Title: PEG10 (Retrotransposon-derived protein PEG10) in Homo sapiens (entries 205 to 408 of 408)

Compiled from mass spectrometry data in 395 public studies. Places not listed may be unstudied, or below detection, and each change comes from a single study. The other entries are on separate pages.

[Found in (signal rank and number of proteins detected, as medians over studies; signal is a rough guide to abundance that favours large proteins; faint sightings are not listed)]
• WM239A cells  #5000 of 7200 (1 study)
• blood outgrowth endothelial cells  #5500 of 8300 (1 study)
• 1321N1 cells  #6200 of 11000 (1 study)
• SEM cells  #5400 of 8100 (1 study)
• gastric cancer cell lines  #5200 of 7500 (1 study)
• lymphoma cell lines  #6000 of 9100 (1 study)
• LS180 cells  #6800 of 11000 (1 study)
• ovarian tumor  #6200 of 8900 (1 study)

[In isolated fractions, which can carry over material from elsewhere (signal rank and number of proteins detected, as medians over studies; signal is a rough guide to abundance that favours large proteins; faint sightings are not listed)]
• MIHA cells, extracellular vesicles  #220 of 1800 (1 study)
• Huh7 cells, polysomes  #200 of 990 (1 study)
• Huh7 cells, polysomes (Homo sapiens with Poliovirus)  #220 of 990 (1 study)
• Huh7 cells, polysomes (Homo sapiens with Zika virus)  #220 of 960 (1 study)
• Huh7 cells, polysomes (Homo sapiens with Dengue virus)  #260 of 880 (1 study)
• BEAS-2B cells, nucleus  #800 of 3600 (1 study)
• BEAS-2B cells, cytoplasm  #910 of 3800 (1 study)

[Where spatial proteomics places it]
• cytosol  NCI-H2009 cells, SGBS preadipocytes
• ribosome  iNeurons

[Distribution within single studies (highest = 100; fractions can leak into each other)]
• autonomic ganglia cancer cell lines 100, liver cancer cell lines 93, central nervous system cancer cell lines 93, soft tissue cancer cell lines 85, down to stomach cancer cell lines 17
• HCC1569 cells 100, SK-BR-3 cells 38, BT-549 cells 35, HCC1937 cells 32, down to MCF7 cells 19
• CAL-51 cells 100, MDA-MB-157 cells 77, HCC1419 cells 42, HCC1143 cells 26, down to BT-20 cells 17
• MDA-MB-453 cells 100, HCC2157 cells 60, HCC1937 cells 45, SUM185PE cells 41, down to MDA-MB-231 cells 29
• induced pluripotent stem cells 100, HT-29 cells 7, RKO cells 5
• Caki-1 cells 100, ACHN cells 64, A-498 cells 28, Caki-2 cells 22, down to ECRF24 cells 16
• SH-4 cells 100, SK-MEL-3 cells 26, RPMI-7951 cells 12, SK-MEL-1 cells 11, down to G-361 cells 6
• MN-60 cells 100, MOLT-14 cells 92, P12-ICHIKAWA cells 90, 380 cells 83, down to Kasumi-9 cells 16
• COR-L24 cells 100, SU.86.86 cells 67, TT cells 65
• SK-N-AS cells 100, CAL-33 cells 43, Jurkat cells 13, HEK293T cells 6
• HepG2 cells 100, Huh7 cells 39, HuH-6 cells 33, Hep3B cells 27, down to SNU-387 cells 2
• NCI-H1975 cells 100, LPS141 cells 33, BLM cells 31, SK-MEL-147 cells 25, down to A431 cells 10
• HPAC cells 100, AsPC-1 cells 30, SW1990 cells 29, PANC-1 cells 1
• HepG2 cells 100, Huh7 cells 38, Huh-6 cells 33, Hep3B cells 27, down to PH5CH-LTm cells 1
• IGROV1 cells 100, CaOV3 cells 86, OVSAHO cells 29, KURAMOCHI cells 25, down to JHOC-5 cells 10
• fractions of neural stem cells: cytosol 100, whole 82, nucleus 46

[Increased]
• human 22Rv1 prostate cancer cells | long-term zinc treatment vs untreated | 3.7x (n=3)
• human 22Rv1 prostate cancer cells vs human RWPE-1 benign prostate epithelial cells | 22Rv1 prostate cancer cells vs benign RWPE-1 cells, both in MEM | 3.5x (n=3)
• human A1847 ovarian cancer cells | dBET6-resistant vs parental | 4.2x (n=4)
• human A1847 ovarian cancer cells | thalidomide-degrader-resistant vs parental | 2.2x (n=4)
• human A431 epidermoid carcinoma cells | gefitinib (48 h) vs untreated, both with BCL6 siRNA | 1.3x (n=3)
• human A673 Ewing sarcoma cells with doxycycline-inducible EWSR1-FLI1 shRNA | doxycycline-induced EWSR1-FLI1 knockdown vs untreated | 1.6x (n=3)
• primary B cells isolated from human peripheral blood and cultured | EBV infection (7 days) vs uninfected | 1.5x (n=3)
• human BT-474 breast cancer cells | trastuzumab-resistant vs parental | 2.8x
• adipocytes differentiated in culture from stromal vascular fraction cells of human subcutaneous adipose tissue | rosiglitazone vs solvent control | quantified only in rosiglitazone (n=7)
• embryoid bodies differentiated from human HS980 embryonic stem cells vs human HS980 embryonic stem cells | embryoid body differentiation vs undifferentiated stem cells | 1.4x (n=3)
• human EW-1 Ewing sarcoma cells with doxycycline-inducible EWSR1-FLI1 shRNA | doxycycline-induced EWSR1-FLI1 knockdown vs untreated | 2.7x (n=3)
• patient-derived GNS166 glioma stem cells | 5 µM DDI199 (48 h) vs untreated | 8x (n=3)
• patient-derived GNS166 glioma stem cells cultured as adherent neural stem cell cultures | 5 µM FRB44 vs untreated | 3.2x (n=4)
• patient-derived GNS166 glioma stem cells cultured as adherent neural stem cell cultures | 5 µM FRB56 vs untreated | 6.9x (n=4)
• human HCC827 lung adenocarcinoma cells | gefitinib-resistant HCC827/GR vs parental HCC827 | 4.4x (n=3)
• crude chromatin fraction of human HEK293 cells | heat shock vs control | 3.6x (n=3)
• crude chromatin fraction of human HEK293 cells | heat shock followed by recovery vs control | 2.8x (n=3)
• mitochondria isolated from human HEK293 cells | MG132 vs untreated, in wild type | 2.3x (n=3)
• human induced pluripotent stem cells undergoing hepatogenic differentiation | day 12 of hepatogenic differentiation vs day 0 undifferentiated | 1.9x (n=4)
• human HFFF-TERT fibroblasts | MG132 (from 2 h after infection) vs no MG132, in vaccinia virus infection at 12 h | 1.9x (n=3)
• human HT-1080 fibrosarcoma cells | elesclomol with CuCl2 vs vehicle (DMSO) | 2.7x (n=3)
• proliferative early-passage human IMR90 lung fibroblasts | Inflachromene (5 days) vs untreated | 1.5x (n=3)
• proliferative early-passage human IMR90 lung fibroblasts | DMAG-17 (3 days) vs untreated | 2.7x (n=3)
• H9 human embryonic stem cells differentiating into induced neurons by NGN2 induction | day 1 vs day 0 of neuronal differentiation | 1.9x (n=2)
• H9 human embryonic stem cells differentiating into induced neurons by NGN2 induction | day 12 vs day 0 of neuronal differentiation | 1.4x (n=2)
• human induced pluripotent stem cells 201B7 vs human dermal fibroblasts HDF1388 in culture | iPSC 201B7 vs parental dermal fibroblasts | 3.2x (n=3)
• human induced pluripotent stem cells differentiated into keratinocytes in culture | day 17 of differentiation vs day 0 | 2.4x (n=5)
• human NGN3-inducible iPSC-derived neurons (NGN3m line) differentiated in culture | day 5 vs day 0 of doxycycline-induced NGN3 differentiation | 1.7x (n=3)
• human NGN3-inducible iPSC-derived neurons (NGN3m line) differentiated in culture | day 5 vs day 3 of doxycycline-induced NGN3 differentiation | 2x (n=3)
• human Ff-I01 iPSCs differentiated into hepatocyte-like cells in 2D culture | day 13 of differentiation vs day 0 iPSCs | 2x (n=3)
• human Ff-I01 iPSCs differentiated into hepatocyte-like cells in 2D culture | day 21 of differentiation vs day 0 iPSCs | 11x (n=3)
• liver tissue from patients with hepatocellular carcinoma | hepatocellular carcinoma tumor vs adjacent non-tumor tissue | 11x (n=124)
• fresh-frozen tumour tissue from patients with liver or bile duct cancers | hepatocellular carcinoma vs intrahepatic cholangiocarcinoma on normal liver | 3.4x (n=6)
• early-stage non-small cell lung cancer tumours | large cell neuroendocrine carcinoma vs adenocarcinoma | 1.8x (n=10)
• human LX2 hepatic stellate cells | A-83-01 vs no inhibitor, both with TGFb | 1.7x (n=3)
• human MCF-7 breast cancer cells FACS-sorted from 3D spheroids | co-culture with neural progenitor cells vs spheroids alone | 1.5x (n=4)
• chromatin-enriched fraction of human H9 naive pluripotent stem cells | DNMT3L knockout vs wild type | 3.9x (n=3)
• pancreatic cells differentiated in vitro from human embryonic stem cell line HUES8 | day 59 duct-like organoids vs day 13 pancreatic progenitors | 1.6x (n=3)
• human PaTu-8988T pancreatic cancer cells | 5 uM brequinar (24 h) vs DMSO | 1.9x (n=3)
• human PC-3 prostate cancer cells | long-term zinc treatment vs untreated | 7x (n=3)
• bioprinted 3D vascularized placenta barrier tissue models made from primary human trophoblasts and stroma cells | late-stage vs early-stage model | 3x (n=3)
• human PSN1 pancreatic cancer cells | JNJ-64619178 plus indisulam (96 h) vs DMSO | 1.9x (n=8)
• human RD embryonal rhabdomyosarcoma cells | STAU1 knockdown vs control | 6.4x (n=3)
• human RD-ES Ewing sarcoma cells with doxycycline-inducible EWSR1-FLI1 shRNA | doxycycline-induced EWSR1-FLI1 knockdown vs untreated | 1.8x (n=3)
• human induced pluripotent stem cell-derived retinal pigment epithelium monolayers | 12 h after enzymatic dissociation vs undissociated monolayer | 1.3x (n=3)
• human induced pluripotent stem cell-derived retinal pigment epithelium monolayers | 48 h after enzymatic dissociation vs undissociated monolayer | 1.4x (n=3)
• human RH-1 Ewing sarcoma cells with doxycycline-inducible EWSR1-FLI1 shRNA | doxycycline-induced EWSR1-FLI1 knockdown vs untreated | 2x (n=3)
• in vitro differentiated human SGBS adipocytes | 10 µM AKR1C1 inhibitor vs DMSO (4 days) | 1.6x (n=4)
• in vitro differentiated human SGBS adipocytes | 10 µM TBBPS vs DMSO (4 days) | 2.1x (n=4)
• human SH-SY5Y neuroblastoma cells | heterozygous USP7 knockout vs wild type, undifferentiated | 3.1x (n=3)
• human SH-SY5Y neuroblastoma cells | FT671 vs DMSO, undifferentiated | 2.4x (n=3)
• human SH-SY5Y neuroblastoma cells | retinoic acid then retinoic acid plus TPA in 10% FBS for 6 days vs undifferentiated | 6x (n=3)
• human SH-SY5Y neuroblastoma cells | retinoic acid then retinoic acid plus TPA in 3% FBS for 6 days vs undifferentiated | 5.6x (n=3)
• human SK-ES-1 Ewing sarcoma cells with doxycycline-inducible EWSR1-FLI1 shRNA | doxycycline-induced EWSR1-FLI1 knockdown vs untreated | 1.8x (n=3)
• human SK-MEL-2 melanoma cells | CDS2 knockout vs control sgRNA | 1.5x (n=4)
• human SUM159 breast cancer cells | MZ1-resistant vs parental | 3.7x (n=4)
• human SW620 colorectal adenocarcinoma cells vs human SW480 colorectal adenocarcinoma cells | SW620 vs SW480 cells | 4.2x (n=3)
• human naive pluripotent stem cells differentiated in 2D culture toward trophectoderm | 2% DMSO vs N2B27 medium without DMSO | 1.6x

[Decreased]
• human 22Rv1 prostate cancer cells | PeS-9 (4 µM, 48 h) vs DMSO vehicle | 1.6x (n=3)
• human A549 lung adenocarcinoma cells | bleomycin (60 ug/mL, 72 h) vs DMSO control | 2.6x (n=5)
• human A549 lung epithelial cells | A. baumannii outer membrane vesicles (100 μg/ml, 3 h) vs PBS | 1.6x (n=5)
• human A549 lung carcinoma cells | cisplatin vs dimethylformamide vehicle | 2.4x (n=5)
• human A549-ACE2 cells | SARS-CoV-2 infection (24 h) vs uninfected | 1.3x (n=2)
• differentiated polarized monolayers of human ARPE-19 cells | LPS (24 h) vs untreated | 1.4x (n=3)
• human ASC/TERT1 adipose-derived mesenchymal stem cells carrying an empty vector | osteogenic induction for 14 days vs growth medium (day 0), mock control cells | 5.9x (n=3)
• primary B cells isolated from human peripheral blood and cultured | EBV infection (2 days) vs uninfected | 2.6x (n=3)
• human BE(2)-C MYCN-amplified neuroblastoma cells | MitoQ vs untreated | 5x (n=3)
• brain organoids derived from human induced pluripotent stem cells | prototypic OROV BeAn infection vs mock | 5.8x (n=3)
• human BT474 breast cancer cells | 20 µM E2 vs untreated | 2.1x (n=4)
• human BxPC-3 pancreatic ductal adenocarcinoma cells | RS-35d (20 µM, 24 h) vs DMSO vehicle | 4.7x (n=3)
• human Caco-2 cells | TNFa-mix vs untreated | 3x (n=6)
• 10-week cortical organoids differentiated from human induced pluripotent stem cells vs human induced pluripotent stem cells (UCLiOO017-A-1 line) | cortical organoids (BrainPhys medium) vs undifferentiated iPSCs | 4.1x (n=3)
• human neural stem cells differentiated in culture for 14 days vs human neural stem cells in culture | 14 days of differentiation (PBS) vs undifferentiated | 1.6x (n=3)
• human HAP1 cells | IFNα2a vs untreated, in USP18 knockout | 1.8x (n=3)
• human HCT116 colorectal cancer cells | BRG1 knockout after 8 months vs early time point | 2x (n=2)
• human HCT-116 colon cancer cells | CB039 (24 h) vs DMSO | 2.3x (n=4)
• human HCT116 cells with auxin-inducible degron-tagged UPF1 | auxin-induced UPF1 depletion (24 h) vs DMSO | 1.6x (n=4)
• human HEK293 cells | formalin fixation vs fresh-frozen, 120 min heat incubation | 3.6x (n=4)
• human HEK293 cells | BI03058451 (1 µM, 24 h) vs DMSO | 1.8x (n=3)
• human HEK293 cells | cycloheximide (100 µg/ml, 24 h) vs DMSO | 1.7x (n=3)
• human HEK293 cells | CC-885 (1 µM, 24 h) vs DMSO | 1.7x (n=3)
• differentiated human HepaRG liver cells | 5 µM tebufenpyrad vs DMSO control, 24 h | 1.6x (n=3)
• differentiated human HepaRG liver cells | 10 µM tebufenpyrad vs DMSO control, 24 h | 1.7x (n=3)
• differentiated human HepaRG liver cells | 10 µM tebufenpyrad vs DMSO, 24 h | 1.6x (n=3)
• differentiated human HepaRG hepatocyte-like cells | low-dose deoxynivalenol vs DMSO vehicle | 3.5x (n=4)
• differentiated human HepaRG hepatocyte-like cells | middle-dose deoxynivalenol vs DMSO vehicle | 3.2x (n=4)
• differentiated human HepaRG hepatocyte-like cells | high-dose deoxynivalenol vs DMSO vehicle | 2.9x (n=4)
• human HFFF-TERT fibroblasts | vaccinia virus 18 h vs 18 h mock | 2x (n=3)
• human HMC3 microglial cells | narciclasine (24 h) vs DMSO | 1.6x (n=3)
• human HMC3 microglial cells | Torin2 (24 h) vs DMSO | 2x (n=3)
• human HT29 colorectal cancer cells | PHD2 and GSTP1 double knockout vs control | quantified only in Control (n=3)
• human Huh7 hepatoma cells | MERS-CoV infection (24 h) vs mock | 1.4x (n=3)
• polysomes isolated from human Huh7 cells | poliovirus (3 h) vs mock | 2.3x (n=3)
• polysomes isolated from human Huh7 cells | poliovirus (4 h) vs mock | 1.7x (n=3)
• human Huh7 hepatoma cells | 10 mM FAC with copper vs untreated | 1.7x (n=4)
• human Huh7.5 hepatoma cells transduced with lentivirus | Zika virus infection vs mock, in empty-vector control cells | 4.5x (n=4)
• human Huh7.5 hepatoma cells transduced with lentivirus | dengue virus 2 infection vs mock, in empty-vector control cells | 3.2x (n=5)
• day-12 induced neurons derived from human H9 embryonic stem cells | FAM134A/B/C, TEX264 and CCPG1 quintuple knockout vs wild type | 1.9x (n=3)
• human induced pluripotent stem cells differentiated into keratinocytes in culture | passage 0 vs day 17 of differentiation | 2.3x (n=5)
• human iPSC-derived microglia-like cells | 1000 nM PTN vs untreated | 2.4x (n=4)
• human Ff-I01 iPSCs differentiated into hepatocyte-like cells in 2D culture | day 11 of differentiation vs day 0 iPSCs | 1.6x (n=3)
• human jejunal enteroids derived from adult stem cells | apical-out suspension culture vs Matrigel culture, both in differentiation medium for 6 days | quantified only in Matrigel enteroids (n=4)
• human JeKo-1 mantle cell lymphoma cells with CRISPR activation | CTL019 CAR-T cells (3 days) vs no CAR-T cells, non-targeting control | 2.1x (n=3)
• immortalized human KM155C25 skeletal muscle satellite cells | differentiation day 3 (72 h) vs proliferating myoblasts (day -1) | 1.3x (n=3)
• human LNCaP prostate cancer cells vs human RWPE-1 benign prostate epithelial cells | LNCaP prostate cancer cells vs benign RWPE-1 cells, both in MEM | quantified only in RWPE-1 MEM (n=3)
• human LX-2 hepatic stellate cell line lysates | TGF-β1 vs untreated | 1.8x (n=6)
• human MDA-MB-231 breast cancer cells | Melbourne Medium vs conventional DMEM, both in 2D culture | 1.9x (n=4)
• human MDA-MB-231 triple-negative breast cancer cells | TR-57 (150 nM, 48 h) vs DMSO vehicle | 2.6x (n=11)
• human MDA-MB-231 breast cancer cells | FT709 (10 µM, 24 h) vs DMSO | 1.6x (n=4)
• human MHH-ES-1 Ewing sarcoma cells with doxycycline-inducible EWSR1-FLI1 shRNA | doxycycline-induced EWSR1-FLI1 knockdown vs untreated | 1.6x (n=3)
• human MM.1S multiple myeloma cells | palbociclib (24 h) vs DMSO | 1.7x (n=2)
• human MM.1S multiple myeloma cells | YKL-06-102 (24 h) vs DMSO | 1.7x (n=2)
• human MM.1S multiple myeloma cells | E14 (1 µM, 18 h) vs DMSO | 2.4x (n=4)
• primary human myotubes differentiated in culture from skeletal muscle myoblasts in serum-free medium | IGF1 supplementation vs none, day 3 of differentiation | 2.8x (n=4)
• primary human myotubes differentiated in culture from skeletal muscle myoblasts in serum-free medium | day 10 vs day 1 of differentiation, without IGF1 | 5.1x (n=4)
• primary human myotubes differentiated in culture from skeletal muscle myoblasts in serum-free medium | day 10 vs day 1 of differentiation, with IGF1 | 1.8x (n=4)
• human NCI-H1975 lung carcinoma cells | TGF-beta (24 h) vs unstimulated | 13x (n=3)
• hSYN1::dTomato-positive cells FACS-sorted from telencephalic organoids grown from human H9 dual reporter stem cells | day 120 vs day 40 in hSYN1::dTomato+ neurons | 1.6x (n=3)
• human OMM2.5 uveal melanoma cells expressing Cas9 with a doxycycline-inducible CDS2 sgRNA | doxycycline-induced CDS2 knockout vs DMSO vehicle | 1.8x (n=3)
• human OV81.2 ovarian cancer cells | wheldone (1 µM, 24 h) vs DMSO | 1.6x (n=3)
• human PC-3 prostate cancer cells | β-boswellic acid (50 µM, 48 h) vs untreated | 1.9x (n=3)
• neurons differentiated from human pluripotent stem cells | fragile X syndrome vs control | 2.5x (n=4)
• in vitro differentiated human SGBS adipocytes | 10 µM TBBPA vs DMSO (8 days) | 7.2x (n=4)
• in vitro differentiated human SGBS adipocytes | 10 µM TCBPA vs DMSO (8 days) | 1.9x (n=4)
• human SH-SY5Y neuroblastoma cells | differentiated vs undifferentiated, wild type | 1.7x (n=3)
• human SH-SY5Y neuroblastoma cells | differentiation for 10 days vs undifferentiated, wild type | 6.2x (n=3)
• human SKBR3 cells | 10-fold excess cysteine vs complete medium (24 h) | 1.7x (n=3)
• patient-derived SU-DIPGXIII diffuse midline glioma cells | FB23-2 (8 µM, 24 h) vs DMSO | 5.3x (n=3)
• trophoblast organoids derived from human trophoblast stem cells | BAP1 overexpression vs control | 1.5x (n=3)
• human VL-17A cells (HepG2 derivative overexpressing alcohol dehydrogenase and CYP2E1) | 100 mM ethanol for 48 h vs untreated | 2.6x (n=5)
• human WERI-RB1 retinoblastoma cells | etoposide-resistant WERI-ETOR vs parental WERI-RB1 | 2.8x (n=5)
• human WI-38 fibroblast cells | aging vs control | 2.9x

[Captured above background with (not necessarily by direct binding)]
• anti-GFP pull-downs from human 293 cells | GFP-USP11(C318S) pull-down vs GFP alone | quantified only in USP11 C318S (n=3)
• streptavidin pull-downs of biotinylated proteins from human Flp-In T-REx 293 cells expressing FLAG-TurboID constructs | FLAG-TurboID-UPF1 vs FLAG-TurboID alone, in wild-type cells | 2.1x (n=3)
• streptavidin pull-downs of biotinylated proteins from human Flp-In T-REx 293 cells expressing FLAG-TurboID constructs | FLAG-TurboID-UPF1 vs FLAG-TurboID alone, in SMG7 knockout cells with SMG5 knockdown | 2.1x (n=3)
• biotinylated DNA pull-downs from nuclear extracts of human glioblastoma stem cells | IQGAP3 promoter region 1 DNA pull-down vs control pull-down | 5.3x (n=2)
• biotinylated DNA pull-downs from nuclear extracts of human glioblastoma stem cells | IQGAP3 promoter region 2 DNA pull-down vs control pull-down | 6.1x (n=2)
• streptavidin pull-downs of biotinylated proteins from human HAP1 cells | TurboID-PARP7 pull-down vs parental cells without TurboID | 15x (n=3)
• anti-FLAG pull-downs from human HAP1 cells | HDAC1-FLAG pull-down vs control pull-down | 2.9x (n=3)
• streptavidin pull-downs of biotinylated proteins from human HEK293 Flp-In T-REx cells expressing FLAG-TurboID constructs | full-length RNPS1-TurboID vs NLS-TurboID control | quantified only in RNPS1 full-length (n=4)
• streptavidin pull-downs of biotinylated proteins from human HEK293 Flp-In T-REx cells expressing FLAG-TurboID constructs | RNPS1 C-terminal deletion-TurboID vs NLS-TurboID control | quantified only in RNPS1 DelC (n=4)
• streptavidin pull-downs of biotinylated proteins from human HEK293 Flp-In T-REx cells expressing FLAG-TurboID constructs | RNPS1 RRM-TurboID vs NLS-TurboID control | quantified only in RNPS1 RRM (n=4)
• GFP-Trap pull-downs from nuclear-enriched extracts of human HEK293 Flp-In T-REx cells | eGFP-FAN1 pull-down vs parental cells without GFP-FAN1 | 3.9x (n=4)
• streptavidin pull-downs of biotinylated proteins from human HEK293 Flp-In cells expressing TurboID-RNF10 vs streptavidin pull-downs of biotinylated proteins from human HEK293 Flp-In cells expressing TurboID-eGFP | TurboID-RNF10 (24 h) pull-down vs TurboID-eGFP (6 h induction) pull-down | 2.8x (n=3)
• human 293T cells expressing APEX2 alone or APEX2-tagged ER exit site components | APEX2-SEC13 vs APEX2 alone, in TECPR2 mutant cells | quantified only in MUT SEC13 (n=4)
• lysates of interferon-treated, differentiated HBV-replicating HepG2H1.3 cells, pulled down with streptavidin beads | single-stranded DNA oligomer 033 pull-down vs beads only | 5.3x (n=4)
• lysates of interferon-treated, differentiated HBV-replicating HepG2H1.3 cells, pulled down with streptavidin beads | single-stranded DNA oligomer 034 pull-down vs beads only | 8.6x (n=4)
• lysates of interferon-treated, differentiated HBV-replicating HepG2H1.3 cells, pulled down with streptavidin beads | single-stranded DNA oligomer 035 pull-down vs beads only | 16x (n=4)
• anti-HA pull-downs from human HepG2-NTCP cells transfected with empty vector or HA-tagged hepatitis B virus core protein | HBc-HA pull-down vs empty vector control pull-down | 7.8x (n=3)
• anti-HA pull-downs from human Huh7.5 hepatoma cells | HA-tagged IGF2BP2 pull-down vs empty-vector control pull-down, Zika virus-infected | quantified only in IGF2BP2 ZIKV (n=5)
• UV-crosslinked human neural progenitor cells (iPSC-derived) in probe pull-downs | circPDE4B probe pull-down vs scrambled probe pull-down | 13x (n=5)
• immunoprecipitates from oocyte-like cells differentiated from human H9 embryonic stem cells with BMP4 and BOLL overexpression | anti-BOLL pull-down vs IgG control pull-down | quantified only in anti-BOLL (n=2)
• affinity enrichments from human SH-SY5Y cell extracts | ubiquitin bait vs empty beads | quantified only in Ub (n=3)
• anti-FLAG pull-downs from human SW620 colon cancer cells | Flag-Tet2CD pull-down vs empty vector pull-down | quantified only in SW620 Tet2CD (n=3, technical repeats)

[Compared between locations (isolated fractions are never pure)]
• Homo sapiens cultured cells | nucleus vs cytoplasm in mock-infected cells | 3.1x lower (n=4)
• Homo sapiens | fibroblasts vs iPSCs | 1.4x lower (n=3)
• Homo sapiens | HepG2 cells vs PH5CH hepatocytes | 30x higher (n=3)
• Homo sapiens | HLE cells vs PH5CH hepatocytes | 3.2x higher (n=3)
• Homo sapiens | HT-29 cells vs iPSCs | 15x lower (n=3)
• Homo sapiens | Huh-7 Lunet hepatoma cells vs HEK293 cells | quantified only in Huh-7 Lunet (n=4)
• Homo sapiens | hiPS cells vs HEK293 cells, both carrying inducible KRAB-dCas9 | 3.9x lower (n=3)
• Homo sapiens | KURAMOCHI vs CAOV3 cells | 3.2x lower (n=6)
• sorted cells of the IDH1-mutant astrocytoma-derived line LGG275 after growth factor withdrawal | CD44-negative GLAST-negative oligodendrocyte-like cells vs CD44-positive GLAST-positive astrocyte-like cells | 3.4x lower (n=3)
• human neural stem cells | nucleus vs whole cell input | 1.8x lower (n=4)
• human neural stem cells | nucleus vs cytosol | 2.2x lower (n=4)
• Homo sapiens | PC3 vs 22RV1 cells, both vehicle controls in full medium | 4.7x lower (n=2)
• Homo sapiens | RKO cells vs iPSCs | 19x lower (n=3)

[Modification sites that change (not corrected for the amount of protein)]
• K291 acetylation (Q86TG7): human HAP1 cells | HDAC3 knockout with catalytically inactive HDAC3 vs wild type | 1.4x lower (n=3)
• K311 acetylation (Q86TG7): human HAP1 cells | HDAC3 knockout with catalytically inactive HDAC3 vs wild type | 1.4x lower (n=3)
• S264 phosphorylation (Q86TG7): human OVCAR5 ovarian cancer cells | cisplatin for 24 h vs untreated, V5 control cells | quantified only in V5 untreated (n=4)
• T572 phosphorylation (Q86TG7): human BL-2 Burkitt lymphoma cells | 30 min anti-IgM stimulation vs unstimulated, both with DMSO solvent | 1.7x higher (n=2)